## Caenorhabditis elegans ced-10, Ras-related protein ced-10 [Q03206]

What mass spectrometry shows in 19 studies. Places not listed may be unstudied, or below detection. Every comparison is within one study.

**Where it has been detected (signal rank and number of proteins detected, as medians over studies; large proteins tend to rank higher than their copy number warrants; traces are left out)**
- whole body | #1400 of 5100 (5 studies, 1300 to 2800)
- whole organism | #1500 of 3800 (3 studies, 1000 to 2300)
- L4 larva | #2000 of 6000 (1 study)
- dauer larva | #1500 of 3100 (1 study)
- whole animal | #2100 of 5500 (2 studies, 1800 to 2300)
- adult worm | #1300 of 2100 (1 study)
- gravid adult | #1700 of 3400 (1 study)
- larva | #2100 of 3300 (1 study)
- young adult | #2600 of 5200 (2 studies, 2500 to 2700)

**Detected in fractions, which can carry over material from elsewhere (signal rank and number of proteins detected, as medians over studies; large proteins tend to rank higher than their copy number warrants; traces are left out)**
- whole-animal lysate, insoluble fraction | #760 of 2700 (1 study)
- L4 larva, mitochondria | #1600 of 5900 (1 study)

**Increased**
- insoluble protein aggregates from Caenorhabditis elegans; day 6 vs day 0, wild type: 2x (n=3)
- whole adult Caenorhabditis elegans worms fed E. coli HT115; adult day 12 vs adult day 2, both control RNAi: 2x (n=5)

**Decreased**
- insoluble fraction of lysate from non-synchronized hsp-17 deletion Caenorhabditis elegans heated at 37 °C; added Sip1 vs no added chaperone: 1.6x (n=4)
- whole adult Caenorhabditis elegans worms fed E. coli HT115; ncl-1 RNAi vs control RNAi at adult day 12: 1.6x (n=5)

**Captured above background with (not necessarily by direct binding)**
- TurboID proximity-labelling pull-downs from adult Caenorhabditis elegans; TurboID::NPP-14 pull-down vs TurboID::PIE-1 3'UTR control: 22x (n=3)
- anti-GFP immunoprecipitates from Caenorhabditis elegans animals; ENDU-2::EGFP pull-down vs control pull-down: quantified only in ENDU-2 IP (n=2)